# Pes1, Pescadillo homolog in Rattus norvegicus

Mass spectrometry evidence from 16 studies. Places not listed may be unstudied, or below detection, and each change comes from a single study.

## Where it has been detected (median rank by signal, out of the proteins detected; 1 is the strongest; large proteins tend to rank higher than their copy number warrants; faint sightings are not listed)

* INS-1 832/13 cells | no. 870 of 3200 (1 study)
* RCS cells | no. 1100 of 3400 (1 study)
* R28 cells | no. 1300 of 4200 (1 study)
* heart primordium | no. 1700 of 7200 (1 study)
* INS-1 cells | no. 1500 of 5000 (1 study)
* astrocytes | no. 1600 of 3700 (1 study)
* primitive heart tube | no. 2300 of 7100 (1 study)
* INS-1E cells | no. 3500 of 10000 (1 study)
* spleen | no. 1800 of 2600 (1 study)
* NR8383 cells | no. 2800 of 6000 (1 study)
* testis | no. 3000 of 5600 (1 study)
* cultured neuronal cells | no. 3400 of 6300 (1 study)
* PC12 cells | no. 2700 of 3900 (1 study)
* bone marrow mesenchymal stromal cells | no. 3900 of 7300 (1 study)
* cardiomyocytes | no. 3500 of 5500 (1 study)

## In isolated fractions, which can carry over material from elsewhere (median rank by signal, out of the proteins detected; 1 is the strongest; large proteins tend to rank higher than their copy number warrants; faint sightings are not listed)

* INS-1E cells, nucleus | no. 730 of 9300 (1 study)

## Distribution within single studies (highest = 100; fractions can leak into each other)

* fractions of INS-1E cells: nucleus 100, whole 9, membranes 8, cytoplasm 4

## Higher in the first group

* bile acid diet (1% w/w, 10 days) vs control diet — colonic epithelial cells isolated from male Wistar Munich rats — 1.4-fold (n=5)
* Tbx18 transduction vs GFP transduction — neonatal rat ventricular myocytes in culture — 1.6-fold (n=5)

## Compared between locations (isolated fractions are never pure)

* cytoplasm vs total lysate — Rattus norvegicus INS-1E cells — 2.4-fold lower (n=3)
* nucleus vs total lysate — Rattus norvegicus INS-1E cells — 11-fold higher (n=3)